## Uncharacterized membrane protein YBR220C (YBR220C), Saccharomyces cerevisiae [P38318]

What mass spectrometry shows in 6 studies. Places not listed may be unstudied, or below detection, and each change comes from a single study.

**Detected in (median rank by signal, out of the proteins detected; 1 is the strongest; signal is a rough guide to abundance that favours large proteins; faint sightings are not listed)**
cultured cells [no. 2200 of 3900 (3 studies, 260 to 3400)]

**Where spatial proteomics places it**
Golgi apparatus [yeast cells]

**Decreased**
nitrogen limitation (C/N 50) vs carbon limitation [Saccharomyces cerevisiae chemostat cultures at dilution rate 0.2 per hour]: 1.3-fold (n=2)
8 mM DTT (2 h) vs untreated [whole-cell homogenate of Saccharomyces cerevisiae (strain SSY122) cells grown in SCD medium]: quantified only in untreated (n=3)